== snu13 (13 kDa ribonucleoprotein-associated protein) in Schizosaccharomyces pombe [O74690] ==

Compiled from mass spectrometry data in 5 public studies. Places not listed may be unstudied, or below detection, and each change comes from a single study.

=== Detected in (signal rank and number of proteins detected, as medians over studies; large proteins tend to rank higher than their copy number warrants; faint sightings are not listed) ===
- cultured cells  #590 of 2300 (3 studies, 360 to 720)

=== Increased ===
- culture medium of Schizosaccharomyces pombe cells grown in defined synthetic medium for 12 h; phosphate starvation for 12 h vs phosphate-replete medium: 1.8x (n=3)

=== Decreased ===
- fission yeast p41-nmt1:slp1 cells grown in EMM; thiamine (4 h, slp1 repression) vs 0 h: 1.7x (n=4)
- fission yeast p41-nmt1:slp1 cells grown in EMM; thiamine (5 h, slp1 repression) vs 0 h: 2.1x (n=4)
- fission yeast p41-nmt1:slp1 cells grown in EMM; thiamine (6 h, slp1 repression) vs 0 h: 2.3x (n=4)
- Schizosaccharomyces pombe whole-cell lysates; phosphate-free medium for 4 h vs before starvation: 1.4x
- Schizosaccharomyces pombe whole-cell lysates; phosphate-free medium for 8 h vs before starvation: 1.4x
- Schizosaccharomyces pombe whole-cell lysates; phosphate-free medium for 12 h vs before starvation: 1.6x
- Schizosaccharomyces pombe whole-cell lysates; phosphate-free medium for 24 h vs before starvation: 1.7x